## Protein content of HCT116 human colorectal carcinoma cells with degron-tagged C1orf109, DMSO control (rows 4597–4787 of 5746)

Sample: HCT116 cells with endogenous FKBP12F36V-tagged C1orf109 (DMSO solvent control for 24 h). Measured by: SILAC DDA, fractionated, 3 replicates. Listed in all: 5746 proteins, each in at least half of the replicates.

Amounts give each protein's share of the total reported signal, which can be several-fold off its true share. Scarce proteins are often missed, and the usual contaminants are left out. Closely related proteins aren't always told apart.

| Rank | Gene | Accession | Name | Share (ppm) | Detected in |
| --- | --- | --- | --- | --- | --- |
| 4597 | CLCN7 | P51798 | H(+)/Cl(-) exchange transporter 7 | 4.3 | 3/3 |
| 4598 | SLC17A5 | Q9NRA2 | Sialin | 4.3 | 3/3 |
| 4599 | SNF8 | Q96H20 | Vacuolar-sorting protein SNF8 | 4.3 | 2/3 |
| 4600 | RRAGC/RRAGD | Q9HB90 | Ras-related GTP-binding protein C | 4.3 | 2/3 |
| 4601 | TMEM70 | Q9BUB7 | Transmembrane protein 70, mitochondrial | 4.3 | 3/3 |
| 4602 | KCTD5 | Q9NXV2 | BTB/POZ domain-containing protein KCTD5 | 4.3 | 3/3 |
| 4603 | WASH6P/WASH3P/WASH2P/… | Q9NQA3 | WAS protein family homolog 6 | 4.3 | 2/3 |
| 4604 | UGGT2 | Q9NYU1 | UDP-glucose:glycoprotein glucosyltransferase 2 | 4.3 | 3/3 |
| 4605 | RAF1/ARAF/BRAF | P04049 | RAF proto-oncogene serine/threonine-protein kinase | 4.3 | 2/3 |
| 4606 | AFAP1 | Q8N556 | Actin filament-associated protein 1 | 4.3 | 3/3 |
| 4607 | PLEKHF1 | Q96S99 | Pleckstrin homology domain-containing family F member 1 | 4.3 | 3/3 |
| 4608 | SPAG1 | Q07617 | Sperm-associated antigen 1 | 4.3 | 2/3 |
| 4609 | TRIM41 | Q8WV44 | E3 ubiquitin-protein ligase TRIM41 | 4.3 | 3/3 |
| 4610 | LMF2 | Q9BU23 | Lipase maturation factor 2 | 4.3 | 3/3 |
| 4611 | SUDS3 | Q9H7L9 | Sin3 histone deacetylase corepressor complex component SDS3 | 4.3 | 2/3 |
| 4612 | POSTN | Q15063 | Periostin | 4.3 | 2/3 |
| 4613 | ARHGAP27 | Q6ZUM4 | Rho GTPase-activating protein 27 | 4.3 | 3/3 |
| 4614 | ZKSCAN1 | P17029 | Zinc finger protein with KRAB and SCAN domains 1 | 4.3 | 2/3 |
| 4615 | SGTB | Q96EQ0 | Small glutamine-rich tetratricopeptide repeat-containing protein beta | 4.3 | 2/3 |
| 4616 | MOCS3 | O95396 | Adenylyltransferase and sulfurtransferase MOCS3 | 4.3 | 3/3 |
| 4617 | NECTIN3 | Q9NQS3 | Nectin-3 | 4.3 | 2/3 |
| 4618 | PDK2 | Q15119 | [Pyruvate dehydrogenase (acetyl-transferring)] kinase isozyme 2, mitochondrial | 4.3 | 3/3 |
| 4619 | SLC33A1 | O00400 | Acetyl-coenzyme A transporter 1 | 4.3 | 2/3 |
| 4620 | NXNL1/TMEM221 | Q96CM4 | Nucleoredoxin-like protein 1 | 4.2 | 3/3 |
| 4621 | SELENOT | P62341 | Thioredoxin reductase-like selenoprotein T | 4.2 | 3/3 |
| 4622 | GTPBP6 | O43824 | Putative GTP-binding protein 6 | 4.2 | 3/3 |
| 4623 | GSK3A | P49840 | Glycogen synthase kinase-3 alpha | 4.2 | 3/3 |
| 4624 | ELL | P55199 | RNA polymerase II elongation factor ELL | 4.2 | 3/3 |
| 4625 | SPAG7 | O75391 | Sperm-associated antigen 7 | 4.2 | 3/3 |
| 4626 | TMEM97 | Q5BJF2 | Sigma intracellular receptor 2 | 4.2 | 2/3 |
| 4627 | FNTB | P49356 | Protein farnesyltransferase subunit beta | 4.2 | 2/3 |
| 4628 | C5orf22 | Q49AR2 | UPF0489 protein C5orf22 | 4.2 | 3/3 |
| 4629 | PPP2R5C | Q13362 | Serine/threonine-protein phosphatase 2A 56 kDa regulatory subunit gamma isoform | 4.2 | 3/3 |
| 4630 | VAMP2 | P63027 | Vesicle-associated membrane protein 2 | 4.2 | 2/3 |
| 4631 | RWDD4 | Q6NW29 | RWD domain-containing protein 4 | 4.2 | 2/3 |
| 4632 | SMARCAL1 | Q9NZC9 | SWI/SNF-related matrix-associated actin-dependent regulator of chromatin subfamily A-like protein 1 | 4.2 | 3/3 |
| 4633 | EMC10 | Q5UCC4 | ER membrane protein complex subunit 10 | 4.2 | 3/3 |
| 4634 | DNTTIP1 | Q9H147 | Deoxynucleotidyltransferase terminal-interacting protein 1 | 4.2 | 3/3 |
| 4635 | PTPRA | P18433 | Receptor-type tyrosine-protein phosphatase alpha | 4.2 | 3/3 |
| 4636 | POLR3F | Q9H1D9 | DNA-directed RNA polymerase III subunit RPC6 | 4.2 | 3/3 |
| 4637 | CAMSAP1 | Q5T5Y3 | Calmodulin-regulated spectrin-associated protein 1 | 4.2 | 3/3 |
| 4638 | SLC27A1 | Q6PCB7 | Long-chain fatty acid transport protein 1 | 4.1 | 3/3 |
| 4639 | ERCC4 | Q92889 | DNA repair endonuclease XPF | 4.1 | 3/3 |
| 4640 | IRF3 | Q14653 | Interferon regulatory factor 3 | 4.1 | 3/3 |
| 4641 | SMDT1 | Q9H4I9 | Essential MCU regulator, mitochondrial | 4.1 | 2/3 |
| 4642 | MAFG | O15525 | Transcription factor MafG | 4.1 | 2/3 |
| 4643 | CYP4F11 | Q9HBI6 | Cytochrome P450 4F11 | 4.1 | 3/3 |
| 4644 | PPM1D | O15297 | Protein phosphatase 1D | 4.1 | 2/3 |
| 4645 | ALMS1 | Q8TCU4 | Centrosome-associated protein ALMS1 | 4.1 | 3/3 |
| 4646 | TMSB15B/TMSB15A | P0CG35 | Thymosin beta-15B | 4.1 | 3/3 |
| 4647 | POP7 | O75817 | Ribonuclease P protein subunit p20 | 4.1 | 2/3 |
| 4648 | ZFAND5 | O76080 | AN1-type zinc finger protein 5 | 4.1 | 2/3 |
| 4649 | NSRP1 | Q9H0G5 | Nuclear speckle splicing regulatory protein 1 | 4.1 | 2/3 |
| 4650 | MAOA | P21397 | Amine oxidase [flavin-containing] A | 4.1 | 3/3 |
| 4651 | ZNF830 | Q96NB3 | Zinc finger protein 830 | 4.1 | 3/3 |
| 4652 | SGSH | P51688 | N-sulphoglucosamine sulphohydrolase | 4.1 | 3/3 |
| 4653 | PDRG1 | Q9NUG6 | p53 and DNA damage-regulated protein 1 | 4.1 | 3/3 |
| 4654 | RAB43 | Q86YS6 | Ras-related protein Rab-43 | 4.1 | 2/3 |
| 4655 | D2HGDH | Q8N465 | D-2-hydroxyglutarate dehydrogenase, mitochondrial | 4 | 3/3 |
| 4656 | DHRS2 | Q13268 | Dehydrogenase/reductase SDR family member 2, mitochondrial | 4 | 2/3 |
| 4657 | MAP2K7 | O14733 | Dual specificity mitogen-activated protein kinase kinase 7 | 4 | 3/3 |
| 4658 | UNG | P13051 | Uracil-DNA glycosylase | 4 | 2/3 |
| 4659 | BRCC3 | P46736 | Lys-63-specific deubiquitinase BRCC36 | 4 | 3/3 |
| 4660 | EPHA1 | P21709 | Ephrin type-A receptor 1 | 4 | 3/3 |
| 4661 | LRCH4 | O75427 | Leucine-rich repeat and calponin homology domain-containing protein 4 | 4 | 3/3 |
| 4662 | MPG | P29372 | DNA-3-methyladenine glycosylase | 4 | 3/3 |
| 4663 | ZNHIT6 | Q9NWK9 | Box C/D snoRNA protein 1 | 4 | 2/3 |
| 4664 | CAMK1D | Q8IU85 | Calcium/calmodulin-dependent protein kinase type 1D | 4 | 3/3 |
| 4665 | TMEM161A | Q9NX61 | Transmembrane protein 161A | 4 | 3/3 |
| 4666 | TTC17 | Q96AE7 | Tetratricopeptide repeat protein 17 | 4 | 2/3 |
| 4667 | EGFL7 | Q9UHF1 | Epidermal growth factor-like protein 7 | 4 | 3/3 |
| 4668 | FGD4 | Q96M96 | FYVE, RhoGEF and PH domain-containing protein 4 | 4 | 3/3 |
| 4669 | BUD23 | O43709 | 18S rRNA (guanine-N(7))-methyltransferase | 4 | 3/3 |
| 4670 | TRIM16 | O95361 | Tripartite motif-containing protein 16 | 4 | 3/3 |
| 4671 | SEC14L4 | Q9UDX3 | SEC14-like protein 4 | 4 | 3/3 |
| 4672 | VPS52 | Q8N1B4 | Vacuolar protein sorting-associated protein 52 homolog | 3.9 | 3/3 |
| 4673 | ERBB2 | P04626 | Receptor tyrosine-protein kinase erbB-2 | 3.9 | 3/3 |
| 4674 | TAB2 | Q9NYJ8 | TGF-beta-activated kinase 1 and MAP3K7-binding protein 2 | 3.9 | 3/3 |
| 4675 | TASOR2 | Q5VWN6 | Protein TASOR 2 | 3.9 | 3/3 |
| 4676 | GEMIN2 | O14893 | Gem-associated protein 2 | 3.9 | 2/3 |
| 4677 | ESRP2 | Q9H6T0 | Epithelial splicing regulatory protein 2 | 3.9 | 2/3 |
| 4678 | DOCK6 | Q96HP0 | Dedicator of cytokinesis protein 6 | 3.9 | 3/3 |
| 4679 | PDSS2 | Q86YH6 | All trans-polyprenyl-diphosphate synthase PDSS2 | 3.9 | 3/3 |
| 4680 | TXN2 | Q99757 | Thioredoxin, mitochondrial | 3.9 | 3/3 |
| 4681 | CHAF1B | Q13112 | Chromatin assembly factor 1 subunit B | 3.9 | 3/3 |
| 4682 | MEF2D | Q14814 | Myocyte-specific enhancer factor 2D | 3.9 | 3/3 |
| 4683 | CHST14 | Q8NCH0 | Carbohydrate sulfotransferase 14 | 3.9 | 2/3 |
| 4684 | SHFL | Q9NUL5 | Shiftless antiviral inhibitor of ribosomal frameshifting protein | 3.9 | 3/3 |
| 4685 | RTN2 | O75298 | Reticulon-2 | 3.9 | 2/3 |
| 4686 | VHL | P40337 | von Hippel-Lindau disease tumor suppressor | 3.9 | 3/3 |
| 4687 | AVL9 | Q8NBF6 | Late secretory pathway protein AVL9 homolog | 3.9 | 3/3 |
| 4688 | NOL12 | Q9UGY1 | Nucleolar protein 12 | 3.9 | 3/3 |
| 4689 | JAK1 | P23458 | Tyrosine-protein kinase JAK1 | 3.9 | 2/3 |
| 4690 | TFDP1 | Q14186 | Transcription factor Dp-1 | 3.9 | 3/3 |
| 4691 | SMAP2 | Q8WU79 | Stromal membrane-associated protein 2 | 3.9 | 3/3 |
| 4692 | FARP2 | O94887 | FERM, ARHGEF and pleckstrin domain-containing protein 2 | 3.9 | 3/3 |
| 4693 | TUBB1 | Q9H4B7 | Tubulin beta-1 chain | 3.9 | 3/3 |
| 4694 | HSPA2 | P54652 | Heat shock-related 70 kDa protein 2 | 3.9 | 2/3 |
| 4695 | USP32 | Q8NFA0 | Ubiquitin carboxyl-terminal hydrolase 32 | 3.9 | 3/3 |
| 4696 | ODR4 | Q5SWX8 | Protein odr-4 homolog | 3.8 | 2/3 |
| 4697 | E2F4 | Q16254 | Transcription factor E2F4 | 3.8 | 3/3 |
| 4698 | GRK2 | P25098 | Beta-adrenergic receptor kinase 1 | 3.8 | 3/3 |
| 4699 | NCKIPSD | Q9NZQ3 | NCK-interacting protein with SH3 domain | 3.8 | 3/3 |
| 4700 | SEC22A | Q96IW7 | Vesicle-trafficking protein SEC22a | 3.8 | 2/3 |
| 4701 | FAM53C | Q9NYF3 | Protein FAM53C | 3.8 | 2/3 |
| 4702 | EXOG | Q9Y2C4 | Nuclease EXOG, mitochondrial | 3.8 | 3/3 |
| 4703 | SMAD2 | Q15796 | Mothers against decapentaplegic homolog 2 | 3.8 | 2/3 |
| 4704 | ZNF24 | P17028 | Zinc finger protein 24 | 3.8 | 3/3 |
| 4705 | KLF16 | Q9BXK1 | Krueppel-like factor 16 | 3.8 | 2/3 |
| 4706 | SLC12A7 | Q9Y666 | Solute carrier family 12 member 7 | 3.8 | 2/3 |
| 4707 | FBXO3 | Q9UK99 | F-box only protein 3 | 3.8 | 3/3 |
| 4708 | ACTR1B | P42025 | Beta-centractin | 3.8 | 2/3 |
| 4709 | SENP7 | Q9BQF6 | Sentrin-specific protease 7 | 3.8 | 3/3 |
| 4710 | NDE1 | Q9NXR1 | Nuclear distribution protein nudE homolog 1 | 3.8 | 3/3 |
| 4711 | FASTKD5 | Q7L8L6 | FAST kinase domain-containing protein 5, mitochondrial | 3.8 | 3/3 |
| 4712 | CTPS2 | Q9NRF8 | CTP synthase 2 | 3.8 | 3/3 |
| 4713 | INTS2 | Q9H0H0 | Integrator complex subunit 2 | 3.8 | 3/3 |
| 4714 | UEVLD | Q8IX04 | Ubiquitin-conjugating enzyme E2 variant 3 | 3.8 | 2/3 |
| 4715 | TRAFD1 | O14545 | TRAF-type zinc finger domain-containing protein 1 | 3.8 | 2/3 |
| 4716 | COMMD5 | Q9GZQ3 | COMM domain-containing protein 5 | 3.8 | 3/3 |
| 4717 | SIRT3 | Q9NTG7 | NAD-dependent protein deacetylase sirtuin-3, mitochondrial | 3.8 | 2/3 |
| 4718 | GGA2 | Q9UJY4 | ADP-ribosylation factor-binding protein GGA2 | 3.8 | 3/3 |
| 4719 | ZNF574 | Q6ZN55 | Zinc finger protein 574 | 3.8 | 3/3 |
| 4720 | C18orf21 | Q32NC0 | UPF0711 protein C18orf21 | 3.8 | 2/3 |
| 4721 | PRKCD | Q05655 | Protein kinase C delta type | 3.7 | 2/3 |
| 4722 | ARHGAP35 | Q9NRY4 | Rho GTPase-activating protein 35 | 3.7 | 3/3 |
| 4723 | COMMD4 | Q9H0A8 | COMM domain-containing protein 4 | 3.7 | 2/3 |
| 4724 | NEDD4L | Q96PU5 | E3 ubiquitin-protein ligase NEDD4-like | 3.7 | 2/3 |
| 4725 | IDUA | P35475 | Alpha-L-iduronidase | 3.7 | 3/3 |
| 4726 | RTN4IP1 | Q8WWV3 | NAD(P)H oxidoreductase RTN4IP1, mitochondrial | 3.7 | 3/3 |
| 4727 | DUSP11 | O75319 | RNA/RNP complex-1-interacting phosphatase | 3.7 | 3/3 |
| 4728 | MAP4K4 | E7EN19 | non-specific serine/threonine protein kinase | 3.7 | 3/3 |
| 4729 | VPS26B | Q4G0F5 | Vacuolar protein sorting-associated protein 26B | 3.7 | 3/3 |
| 4730 | FAM168A | Q92567 | Protein FAM168A | 3.7 | 3/3 |
| 4731 | CIC | Q96RK0 | Protein capicua homolog | 3.7 | 3/3 |
| 4732 | GCFC2 | P16383 | Intron Large complex component GCFC2 | 3.7 | 2/3 |
| 4733 | LAMB2 | P55268 | Laminin subunit beta-2 | 3.7 | 3/3 |
| 4734 | ELP5 | Q8TE02 | Elongator complex protein 5 | 3.7 | 3/3 |
| 4735 | GPAT4 | Q86UL3 | Glycerol-3-phosphate acyltransferase 4 | 3.7 | 2/3 |
| 4736 | MZT2B/MZT2A | Q6NZ67 | Mitotic-spindle organizing protein 2B | 3.7 | 2/3 |
| 4737 | SSH1 | Q8WYL5 | Protein phosphatase Slingshot homolog 1 | 3.7 | 3/3 |
| 4738 | STXBP4 | Q6ZWJ1 | Syntaxin-binding protein 4 | 3.7 | 3/3 |
| 4739 | ZNF428 | Q96B54 | Zinc finger protein 428 | 3.7 | 2/3 |
| 4740 | SMG6 | Q86US8 | Telomerase-binding protein EST1A | 3.7 | 2/3 |
| 4741 | INTS8 | Q75QN2 | Integrator complex subunit 8 | 3.7 | 3/3 |
| 4742 | LIAS | O43766 | Lipoyl synthase, mitochondrial | 3.7 | 3/3 |
| 4743 | DNAH17 | Q9UFH2 | Dynein axonemal heavy chain 17 | 3.7 | 2/3 |
| 4744 | PKP4 | Q99569 | Plakophilin-4 | 3.6 | 3/3 |
| 4745 | L3MBTL3 | Q96JM7 | Lethal(3)malignant brain tumor-like protein 3 | 3.6 | 3/3 |
| 4746 | NCOR2 | Q9Y618 | Nuclear receptor corepressor 2 | 3.6 | 2/3 |
| 4747 | MPC2 | O95563 | Mitochondrial pyruvate carrier 2 | 3.6 | 2/3 |
| 4748 | CNNM2 | Q9H8M5 | Metal transporter CNNM2 | 3.6 | 3/3 |
| 4749 | MOCS2 | O96033 | Molybdopterin synthase sulfur carrier subunit | 3.6 | 2/3 |
| 4750 | SMARCAD1 | Q9H4L7 | SWI/SNF-related matrix-associated actin-dependent regulator of chromatin subfamily A containing DEAD/H box 1 | 3.6 | 3/3 |
| 4751 | TRMU | O75648 | Mitochondrial tRNA-specific 2-thiouridylase 1 | 3.6 | 2/3 |
| 4752 | SNX11 | Q9Y5W9 | Sorting nexin-11 | 3.6 | 3/3 |
| 4753 | CAPN7 | Q9Y6W3 | Calpain-7 | 3.6 | 3/3 |
| 4754 | KIF21A | Q7Z4S6 | Kinesin-like protein KIF21A | 3.6 | 3/3 |
| 4755 | QKI | Q96PU8 | KH domain-containing RNA-binding protein QKI | 3.6 | 2/3 |
| 4756 | CLASRP | Q8N2M8 | CLK4-associating serine/arginine rich protein | 3.6 | 3/3 |
| 4757 | NSMCE4A | Q9NXX6 | Non-structural maintenance of chromosomes element 4 homolog A | 3.6 | 2/3 |
| 4758 | PSMB9 | P28065 | Proteasome subunit beta type-9 | 3.6 | 3/3 |
| 4759 | ANKLE2 | Q86XL3 | Ankyrin repeat and LEM domain-containing protein 2 | 3.6 | 3/3 |
| 4760 | CNNM4 | Q6P4Q7 | Metal transporter CNNM4 | 3.6 | 3/3 |
| 4761 | MLYCD | O95822 | Malonyl-CoA decarboxylase, mitochondrial | 3.6 | 3/3 |
| 4762 | MTFR1L | Q9H019 | Mitochondrial fission regulator 1-like | 3.6 | 2/3 |
| 4763 | ZMIZ1 | Q9ULJ6 | Zinc finger MIZ domain-containing protein 1 | 3.6 | 3/3 |
| 4764 | KLHDC4 | Q8TBB5 | Kelch domain-containing protein 4 | 3.6 | 3/3 |
| 4765 | SLC12A9 | Q9BXP2 | Solute carrier family 12 member 9 | 3.6 | 3/3 |
| 4766 | FANCD2 | Q9BXW9 | Fanconi anemia group D2 protein | 3.6 | 3/3 |
| 4767 | RRAGA/RRAGB | Q7L523 | Ras-related GTP-binding protein A | 3.5 | 3/3 |
| 4768 | RNASEH2B | Q5TBB1 | Ribonuclease H2 subunit B | 3.5 | 3/3 |
| 4769 | RIPK2 | O43353 | Receptor-interacting serine/threonine-protein kinase 2 | 3.5 | 2/3 |
| 4770 | ITPK1 | Q13572 | Inositol-tetrakisphosphate 1-kinase | 3.5 | 2/3 |
| 4771 | TMEM256 | Q8N2U0 | Transmembrane protein 256 | 3.5 | 2/3 |
| 4772 | XYLB | O75191 | Xylulose kinase | 3.5 | 2/3 |
| 4773 | SYNE2 | Q8WXH0 | Nesprin-2 | 3.5 | 3/3 |
| 4774 | AP1G2 | O75843 | AP-1 complex subunit gamma-like 2 | 3.5 | 2/3 |
| 4775 | STMN3 | Q9NZ72 | Stathmin-3 | 3.5 | 3/3 |
| 4776 | NDUFAF6 | Q330K2 | NADH dehydrogenase (ubiquinone) complex I, assembly factor 6 | 3.5 | 2/3 |
| 4777 | RASAL1 | O95294 | RasGAP-activating-like protein 1 | 3.5 | 3/3 |
| 4778 | NOPCHAP1 | Q8N5I9 | NOP protein chaperone 1 | 3.5 | 3/3 |
| 4779 | CDK16 | Q00536 | Cyclin-dependent kinase 16 | 3.5 | 3/3 |
| 4780 | HECTD4 | Q9Y4D8 | Probable E3 ubiquitin-protein ligase HECTD4 | 3.5 | 2/3 |
| 4781 | EBAG9 | O00559 | Receptor-binding cancer antigen expressed on SiSo cells | 3.5 | 2/3 |
| 4782 | ROR2 | Q01974 | Tyrosine-protein kinase transmembrane receptor ROR2 | 3.5 | 3/3 |
| 4783 | QSER1 | Q2KHR3 | Glutamine and serine-rich protein 1 | 3.5 | 3/3 |
| 4784 | HERPUD1 | Q15011 | Homocysteine-responsive endoplasmic reticulum-resident ubiquitin-like domain member 1 protein | 3.5 | 3/3 |
| 4785 | SORT1 | Q99523 | Sortilin | 3.5 | 2/3 |
| 4786 | CORO1A | P31146 | Coronin-1A | 3.5 | 2/3 |
| 4787 | CLYBL | Q8N0X4 | Citramalyl-CoA lyase, mitochondrial | 3.5 | 3/3 |